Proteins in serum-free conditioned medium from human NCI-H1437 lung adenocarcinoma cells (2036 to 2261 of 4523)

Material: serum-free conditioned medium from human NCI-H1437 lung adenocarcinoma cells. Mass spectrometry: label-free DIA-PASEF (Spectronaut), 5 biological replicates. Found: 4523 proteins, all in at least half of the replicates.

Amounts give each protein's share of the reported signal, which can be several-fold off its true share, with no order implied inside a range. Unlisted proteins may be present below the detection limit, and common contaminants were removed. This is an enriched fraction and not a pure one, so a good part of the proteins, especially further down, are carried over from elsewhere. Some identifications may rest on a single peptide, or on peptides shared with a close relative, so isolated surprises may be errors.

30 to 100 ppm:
Aggrecan core protein (ACAN): known location: secreted and extracellular space; Acid phosphatase type 7 (ACP7): known location: secreted; Alpha-actinin-2 (ACTN2): known location: cytoplasm and myofibril; Protein AHNAK2 (AHNAK2): known location: nucleus; Aflatoxin B1 aldehyde reductase member 2 (AKR7A2): known location: mitochondrion and Golgi; Delta-aminolevulinic acid dehydratase (ALAD): known location: cytoplasm and cytosol; Delta-1-pyrroline-5-carboxylate synthase (ALDH18A1): known location: mitochondrion; Retinaldehyde dehydrogenase 3 (ALDH1A3): known location: cytoplasm; AP-1 complex subunit sigma-1A (AP1S1): known location: Golgi and cytoplasmic vesicle membrane; AP-2 complex subunit alpha-1 (AP2A1): known location: cell membrane and membrane; AP-2 complex subunit mu (AP2M1): known location: cell membrane and membrane; E3 ubiquitin-protein ligase ARIH1 (ARIH1): known location: cytoplasm and nucleus; ADP-ribosylation factor-like protein 1 (ARL1): known location: Golgi and membrane; Histone chaperone ASF1A (ASF1A): known location: nucleus and chromosome; Set1/Ash2 histone methyltransferase complex subunit ASH2 (ASH2L): known location: nucleus; Argininosuccinate lyase (ASL); V-type proton ATPase subunit G 1 (ATP6V1G1): known location: apical cell membrane; UDP-GalNAc:beta-1,3-N-acetylgalactosaminyltransferase 1 (B3GALNT1): known location: Golgi; Beta-1,4-galactosyltransferase 3 (B4GALT3): known location: Golgi; Beta-1,4-galactosyltransferase 5 (B4GALT5): known location: Golgi; BAG family molecular chaperone regulator 3 (BAG3): known location: nucleus and cytoplasm; Breast cancer anti-estrogen resistance protein 1 (BCAR1): known location: cell junction and focal adhesion; Branched-chain-amino-acid aminotransferase, mitochondrial (BCAT2): known location: mitochondrion; B-cell CLL/lymphoma 7 protein family member C (BCL7C); Lys-63-specific deubiquitinase BRCC36 (BRCC3): known location: nucleus and cytoplasm; Cell adhesion molecule 4 (CADM4): known location: membrane; Calcium/calmodulin-dependent protein kinase type II subunit beta (CAMK2B): known location: cytoplasm and cytoskeleton; F-actin-capping protein subunit alpha-2 (CAPZA2); Cerebellin-4 (CBLN4): known location: secreted and synapse.
Translation initiation factor eIF2 assembly protein (CDC123): known location: cytoplasm; Cell division cycle 5-like protein (CDC5L): known location: nucleus and cytoplasm; Cyclic GMP-AMP synthase (CGAS): known location: nucleus and chromosome; Charged multivesicular body protein 4b (CHMP4B): known location: cytoplasm and cytosol; Carbohydrate sulfotransferase 15 (CHST15): known location: Golgi; Cytosolic iron-sulfur assembly component 2A (CIAO2A): known location: cytoplasm; Claudin-10 (CLDN10): known location: cell junction and tight junction; Protein canopy homolog 3 (CNPY3): known location: endoplasmic reticulum; COP9 signalosome complex subunit 5 (COPS5): known location: cytoplasm and cytosol; Cleavage and polyadenylation specificity factor subunit 7 (CPSF7): known location: nucleus and cytoplasm; Quinone oxidoreductase (CRYZ): known location: cytoplasm; Casein kinase II subunit alpha' (CSNK2A2): known location: nucleus and cytoplasm; Lariat debranching enzyme (DBR1): known location: nucleus; Discoidin, CUB and LCCL domain-containing protein 2 (DCBLD2): known location: membrane; Dynactin subunit 1 (DCTN1): known location: cytoplasm and cytoskeleton; ATP-dependent RNA helicase DDX42 (DDX42): known location: cytoplasm and nucleus; DNA fragmentation factor subunit alpha (DFFA): known location: cytoplasm; Dihydrofolate reductase (DHFR): known location: mitochondrion and cytoplasm; Diablo IAP-binding mitochondrial protein (DIABLO): known location: mitochondrion and cytoplasm; Exosome complex exonuclease RRP44 (DIS3): known location: cytoplasm and nucleus; DnaJ homolog subfamily C member 1 (DNAJC1): known location: endoplasmic reticulum and nucleus; DNA (cytosine-5)-methyltransferase 1 (DNMT1): known location: nucleus; Dipeptidyl peptidase 9 (DPP9): known location: cytoplasm and cytosol; Protein dpy-30 homolog (DPY30): known location: nucleus and Golgi; Probable rRNA-processing protein EBP2 (EBNA1BP2): known location: nucleus and nucleolus; EEF1A lysine methyltransferase 4 (EEF1AKMT4/EEF1AKMT4-ECE2); Selenocysteine-specific elongation factor (EEFSEC): known location: cytoplasm and nucleus; Epidermal growth factor receptor (EGFR): known location: cell membrane and endoplasmic reticulum; Eukaryotic translation initiation factor 3 subunit M (EIF3M): known location: cytoplasm.
Ephrin type-A receptor 4 (EPHA4): known location: cell membrane and cell projection; Endoplasmic reticulum aminopeptidase 2 (ERAP2): known location: endoplasmic reticulum; Proepiregulin (EREG): known location: secreted and extracellular space; Epithelial splicing regulatory protein 1 (ESRP1): known location: nucleus; Exosome complex component RRP41 (EXOSC4): known location: cytoplasm and nucleus; Exosome complex component RRP46 (EXOSC5): known location: nucleus and nucleolus; Exosome complex component RRP43 (EXOSC8): known location: cytoplasm and nucleus; Exosome complex component RRP45 (EXOSC9): known location: cytoplasm and nucleus; Oxaloacetate tautomerase FAHD2A, mitochondrial (FAHD2A): known location: mitochondrion; Glycosaminoglycan xylosylkinase (FAM20B): known location: Golgi; Protein FAM234A (FAM234A): known location: membrane; F-box only protein 22 (FBXO22): known location: cytoplasm and nucleus; Adrenodoxin, mitochondrial (FDX1): known location: mitochondrion; NADPH:adrenodoxin oxidoreductase, mitochondrial (FDXR): known location: mitochondrion; Flap endonuclease 1 (FEN1): known location: nucleus and nucleolus; Fibroblast growth factor-binding protein 1 (FGFBP1): known location: secreted and extracellular space; Flotillin-1 (FLOT1): known location: cell membrane and endosome; Follistatin-related protein 3 (FSTL3): known location: secreted and nucleus; Alpha-ketoglutarate-dependent dioxygenase FTO (FTO): known location: nucleus and cytoplasm; Far upstream element-binding protein 3 (FUBP3): known location: nucleus; Alpha-(1,6)-fucosyltransferase (FUT8): known location: Golgi; RNA-binding protein FXR1 (FXR1): known location: cytoplasm and cytoplasmic ribonucleoprotein granule; GTP cyclohydrolase 1 feedback regulatory protein (GCHFR): known location: nucleus and cytoplasm; ATPase GET3 (GET3): known location: cytoplasm and endoplasmic reticulum; ADP-ribosylation factor-binding protein GGA1 (GGA1): known location: Golgi and endosome membrane; PDZ domain-containing protein GIPC1 (GIPC1): known location: cytoplasm and membrane; GDP-mannose 4,6 dehydratase (GMDS); Guanine nucleotide-binding protein subunit alpha-11 (GNA11): known location: cell membrane and cytoplasm; Guanine nucleotide-binding protein G(o) subunit alpha (GNAO1): known location: cell membrane and membrane.
Guanine nucleotide-binding protein G(q) subunit alpha (GNAQ): known location: cell membrane and Golgi; Guanine nucleotide-binding protein G(I)/G(S)/G(T) subunit beta-1 (GNB1); Glucosamine-6-phosphate deaminase 2 (GNPDA2): known location: cytoplasm; N-acetylglucosamine-1-phosphotransferase subunit gamma (GNPTG): known location: secreted and Golgi; Golgi integral membrane protein 4 (GOLIM4): known location: Golgi and endosome membrane; Golgi SNAP receptor complex member 1 (GOSR1): known location: Golgi; Glypican-2 (GPC2): known location: cell membrane and secreted; G-protein coupled receptor family C group 5 member C (GPRC5C): known location: cell membrane and cytoplasmic vesicle membrane; G-rich sequence factor 1 (GRSF1): known location: mitochondrion and cytoplasm; General transcription factor II-I (GTF2I): known location: cytoplasm and nucleus; Glucoside xylosyltransferase 1 (GXYLT1): known location: membrane; Trifunctional enzyme subunit alpha, mitochondrial (HADHA): known location: mitochondrion; Protein HEXIM1 (HEXIM1): known location: nucleus and cytoplasm; Isoleucine--tRNA ligase, mitochondrial (IARS2): known location: mitochondrion; Interferon-induced 35 kDa protein (IFI35): known location: cytoplasm and nucleus; Interleukin-17 receptor D (IL17RD): known location: Golgi and cell membrane; Phosphatidylinositol 3,4,5-trisphosphate 5-phosphatase 2 (INPPL1): known location: cytoplasm and cytosol; Inosine triphosphate pyrophosphatase (ITPA): known location: cytoplasm; Importin subunit alpha-4 (KPNA3): known location: cytoplasm and nucleus; EKC/KEOPS complex subunit LAGE3 (LAGE3): known location: cytoplasm and nucleus; Plastin-2 (LCP1): known location: cytoplasm and cytoskeleton; LIM domain and actin-binding protein 1 (LIMA1): known location: cytoplasm and cell junction; LIM and senescent cell antigen-like-containing domain protein 1 (LIMS1): known location: cell junction and focal adhesion; Protein LRATD2 (LRATD2); Lipopolysaccharide-responsive and beige-like anchor protein (LRBA): known location: cell membrane and endoplasmic reticulum; Prolow-density lipoprotein receptor-related protein 1 (LRP1): known location: cell membrane and membrane; Low-density lipoprotein receptor-related protein 2 (LRP2): known location: apical cell membrane and endosome lumen; Leucine-rich repeat-containing protein 47 (LRRC47); Acyl-protein thioesterase 2 (LYPLA2): known location: cytoplasm.
Leucine zipper transcription factor-like protein 1 (LZTFL1): known location: cytoplasm; Endoplasmic reticulum mannosyl-oligosaccharide 1,2-alpha-mannosidase (MAN1B1): known location: endoplasmic reticulum; Mitogen-activated protein kinase 13 (MAPK13); Methylcrotonoyl-CoA carboxylase beta chain, mitochondrial (MCCC2): known location: mitochondrion; Mediator of DNA damage checkpoint protein 1 (MDC1): known location: nucleus and chromosome; Meteorin (METRN): known location: secreted; Microfibrillar-associated protein 1 (MFAP1): known location: nucleus; Proliferation marker protein Ki-67 (MKI67): known location: chromosome and nucleus; Stromelysin-3 (MMP11): known location: secreted and extracellular space; MOB kinase activator 1B (MOB1B/MOB1A): known location: cytoplasm and nucleus; Myeloid-associated differentiation marker (MYADM): known location: membrane; N-alpha-acetyltransferase 50 (NAA50): known location: cytoplasm and nucleus; Nibrin (NBN): known location: nucleus and chromosome; Nuclear cap-binding protein subunit 1 (NCBP1): known location: nucleus and cytoplasm; Nuclear receptor coactivator 6 (NCOA6): known location: nucleus; Adaptin ear-binding coat-associated protein 1 (NECAP1): known location: cytoplasmic vesicle and clathrin-coated vesicle membrane; Serine/threonine-protein kinase Nek9 (NEK9): known location: cytoplasm and nucleus; NHS-like protein 3 (NHSL3); Notchless protein homolog 1 (NLE1): known location: nucleus and nucleolus; Nucleolar protein 3 (NOL3): known location: nucleus and nucleolus; Nucleolar protein 58 (NOP58): known location: nucleus and nucleolus; Neuropilin-2 (NRP2): known location: membrane and secreted; Vesicle-fusing ATPase (NSF): known location: cytoplasm; Oxidized purine nucleoside triphosphate hydrolase (NUDT1): known location: cytoplasm and cytosol; Nucleoporin Nup37 (NUP37): known location: chromosome and centromere; Nuclear pore complex protein Nup50 (NUP50): known location: nucleus and nuclear pore complex; ADP-ribose glycohydrolase OARD1 (OARD1): known location: nucleus and nucleoplasm; Oncostatin-M-specific receptor subunit beta (OSMR): known location: membrane; Osteoclast-stimulating factor 1 (OSTF1): known location: cytoplasm.
Serine/threonine-protein kinase PAK 1 (PAK1): known location: cytoplasm and cell junction; Serine/threonine-protein kinase PAK 2 (PAK2): known location: cytoplasm and nucleus; Protocadherin-7 (PCDH7): known location: cell membrane; Programmed cell death protein 4 (PDCD4): known location: nucleus and cytoplasm; Retinal rod rhodopsin-sensitive cGMP 3',5'-cyclic phosphodiesterase subunit delta (PDE6D): known location: cytoplasm and cytosol; Chronophin (PDXP): known location: cytoplasm and cytosol; ATP-dependent 6-phosphofructokinase, liver type (PFKL): known location: cytoplasm; 14 kDa phosphohistidine phosphatase (PHPT1): known location: cytoplasm; Phosphatidylinositol transfer protein alpha isoform (PITPNA): known location: cytoplasm and nucleus; Cytosolic phospholipase A2 (PLA2G4A): known location: cytoplasm and Golgi; Urokinase plasminogen activator surface receptor (PLAUR): known location: cell membrane and cell projection; Plexin-A1 (PLXNA1): known location: cell membrane; Phosphomannomutase 1 (PMM1): known location: cytoplasm; Mitochondrial-processing peptidase subunit beta (PMPCB): known location: mitochondrion; Peptidyl-prolyl cis-trans isomerase D (PPID): known location: cytoplasm and nucleus; Peptidyl-prolyl cis-trans isomerase-like 3 (PPIL3); Protein phosphatase 1G (PPM1G): known location: cytoplasm and membrane; Serine/threonine-protein phosphatase PP1-gamma catalytic subunit (PPP1CC): known location: cytoplasm and nucleus; Protein phosphatase inhibitor 2 (PPP1R2); Protein PPP4R3C (PPP4R3C); Serine/threonine-protein phosphatase 6 catalytic subunit (PPP6C): known location: mitochondrion and cytoplasm; Major prion protein (PRNP): known location: cell membrane and Golgi; Prostaglandin-H2 D-isomerase (PTGDS): known location: rough endoplasmic reticulum and nucleus; Prostaglandin reductase 2 (PTGR2): known location: cytoplasm; Putative peptidyl-tRNA hydrolase PTRHD1 (PTRHD1); Pseudouridylate synthase 7 homolog (PUS7): known location: nucleus; Rab9 effector protein with kelch motifs (RABEPK): known location: cytoplasm and endosome membrane; DNA repair protein RAD50 (RAD50): known location: nucleus and chromosome; Ras-related protein Ral-A (RALA): known location: cell membrane and cleavage furrow.
RNA-binding protein Raly (RALY): known location: nucleus; E3 SUMO-protein ligase RanBP2 (RANBP2): known location: nucleus and nuclear pore complex; Ran-binding protein 3 (RANBP3): known location: cytoplasm and nucleus; Rho-associated protein kinase 2 (ROCK2): known location: cytoplasm and cell membrane; Ribosomal protein S6 kinase alpha-3 (RPS6KA3): known location: nucleus and cytoplasm; Ras-related protein R-Ras (RRAS): known location: cell membrane; RNA 3'-terminal phosphate cyclase (RTCA): known location: nucleus and nucleoplasm; Reticulon-3 (RTN3): known location: endoplasmic reticulum and Golgi; Reticulon-4 receptor (RTN4R): known location: cell membrane and membrane raft; Ribitol-5-phosphate xylosyltransferase 1 (RXYLT1): known location: Golgi; SUMO-activating enzyme subunit 1 (SAE1): known location: nucleus; Specifically androgen-regulated gene protein (SARG): known location: cytoplasm; Lysosome membrane protein 2 (SCARB2): known location: lysosome; Protein scribble homolog (SCRIB): known location: cell membrane and cell junction; Secernin-1 (SCRN1): known location: cytoplasm; Protein transport protein Sec24A (SEC24A): known location: cytoplasmic vesicle and copii-coated vesicle membrane; Semaphorin-3F (SEMA3F): known location: secreted; Serpin B6 (SERPINB6): known location: cytoplasm; SH3 and PX domain-containing protein 2B (SH3PXD2B): known location: cytoplasm and cell projection; Solute carrier family 22 member 4 (SLC22A4): known location: apical cell membrane and basal cell membrane; Mothers against decapentaplegic homolog 4 (SMAD4): known location: cytoplasm and nucleus; Structural maintenance of chromosomes protein 1A (SMC1A): known location: nucleus and chromosome; Structural maintenance of chromosomes protein 2 (SMC2): known location: nucleus and cytoplasm; Survival of motor neuron-related-splicing factor 30 (SMNDC1): known location: nucleus and cajal body; Sorting nexin-1 (SNX1): known location: endosome membrane and Golgi; Sorting nexin-3 (SNX3): known location: early endosome and cytoplasmic vesicle; Spectrin beta chain, non-erythrocytic 4 (SPTBN4): known location: cytoplasm and cytoskeleton; Steroid receptor RNA activator 1 (SRA1): known location: nucleus and cytoplasm; Signal recognition particle subunit SRP72 (SRP72): known location: cytoplasm and endoplasmic reticulum.
Microtubule nucleation factor SSNA1 (SSNA1): known location: nucleus and cytoplasm; CMP-N-acetylneuraminate-poly-alpha-2,8-sialyltransferase (ST8SIA4): known location: Golgi and secreted; STAM-binding protein (STAMBP): known location: nucleus and membrane; Metalloreductase STEAP4 (STEAP4): known location: cell membrane and Golgi; STE20/SPS1-related proline-alanine-rich protein kinase (STK39): known location: cytoplasm and nucleus; Striatin-3 (STRN3): known location: cytoplasm and membrane; Serine/threonine-protein kinase TAO1 (TAOK1): known location: cytoplasm; Mitochondrial import inner membrane translocase subunit Tim10 (TIMM10): known location: mitochondrion; Tight junction protein 2 (TJP2): known location: cell junction and adherens junction; Protein lifeguard 3 (TMBIM1): known location: membrane and lysosome; DNA topoisomerase 1 (TOP1): known location: nucleus and nucleolus; Pachytene checkpoint protein 2 homolog (TRIP13); Tumor susceptibility gene 101 protein (TSG101): known location: cytoplasm and early endosome membrane; Tetraspanin-4 (TSPAN4): known location: cell membrane; Tetraspanin-6 (TSPAN6): known location: membrane; Cytochrome b-c1 complex subunit 7 (UQCRB): known location: mitochondrion; Cytochrome b-c1 complex subunit 1, mitochondrial (UQCRC1): known location: mitochondrion; Very low-density lipoprotein receptor (VLDLR): known location: cell membrane and membrane; WAP four-disulfide core domain protein 2 (WFDC2): known location: secreted; Serine/threonine-protein kinase WNK4 (WNK4): known location: cell junction and tight junction; YLP motif-containing protein 1 (YLPM1): known location: nucleus; AN1-type zinc finger protein 6 (ZFAND6): known location: cytoplasm; Zinc finger protein ZPR1 (ZPR1): known location: nucleus and nucleolus.